# NCU07466 (Cystathionine beta-synthase), Neurospora crassa [Q7SD40]

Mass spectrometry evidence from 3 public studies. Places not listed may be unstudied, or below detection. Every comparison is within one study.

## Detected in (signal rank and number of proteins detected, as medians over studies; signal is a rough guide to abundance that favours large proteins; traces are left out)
- conidia	rank 1700 of 3600 (1 study)
- cultured cells	rank 2200 of 3200 (2 studies, 1900 to 2400)
- mycelium	rank 2400 of 3600 (1 study)